Title: Zyx Zyx102 protein in Drosophila melanogaster [Q9N675]

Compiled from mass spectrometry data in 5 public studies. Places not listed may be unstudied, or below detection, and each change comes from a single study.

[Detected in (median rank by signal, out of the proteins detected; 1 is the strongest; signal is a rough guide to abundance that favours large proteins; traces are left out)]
prepupa | #4300 of 6900 (1 study)

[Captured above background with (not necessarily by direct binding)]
DNA pull-downs of in vitro assembled chromatin from Drosophila melanogaster embryo extract incubated with adult head nuclear extract | meta-loop anchor L34_A39 DNA vs control DNA pull-down | 2.1x (n=3)
streptavidin pull-downs of biotinylated proteins from Drosophila S2 cells | dSTING-MiniTurbo pull-down vs EGFP control | 15x (n=6)
anti-GFP pull-downs from salivary glands of third instar Drosophila melanogaster larvae | MIM-Emerald pull-down vs yw control pull-down | 4.9x (n=4)
streptavidin pull-downs from testes lysates of Drosophila expressing GFP nanobody-TurboID | Cmb:GFP with GFP nanobody-TurboID vs flies without Cmb:GFP | 3.8x (n=3)